== Leu-Phe ==

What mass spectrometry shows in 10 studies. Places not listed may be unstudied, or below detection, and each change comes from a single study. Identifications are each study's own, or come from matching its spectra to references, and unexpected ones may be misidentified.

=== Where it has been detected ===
blood serum (Homo sapiens) [2 studies]
blood plasma (Canis lupus familiaris) [1 study]
liver (Homo sapiens) [1 study]
jejunum lumen (Homo sapiens) [1 study]
blood plasma (Homo sapiens) [1 study]
A549 cells (Homo sapiens) [1 study]
A549 cells (Homo sapiens with Rickettsia parkeri) [1 study]
urine (Homo sapiens) [1 study]
cecal contents (Mus musculus) [1 study]
cecal contents (Mus musculus with Eggerthella lenta) [1 study]
large intestine contents (Mus musculus) [1 study]
large intestine contents (Mus musculus with Eggerthella lenta) [1 study]
small intestine contents (Mus musculus) [1 study]
small intestine contents (Mus musculus with Eggerthella lenta) [1 study]
gonad (Palaemon serratus) [1 study]
hepatopancreas (Palaemon serratus) [1 study]
cultured cells (Veillonella parvula) [1 study]
small intestine lumen (microbial community with Homo sapiens) [1 study]
stool (microbial community with Homo sapiens) [1 study]
feces (microbial community with Homo sapiens) [1 study]

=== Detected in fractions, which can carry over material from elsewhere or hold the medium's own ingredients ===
cultured cells, culture medium (Veillonella parvula) [1 study]

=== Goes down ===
male vs female gonads, in gonads of adult male Palaemon serratus prawns vs gonads of adult female Palaemon serratus prawns: 2.2x (n=10)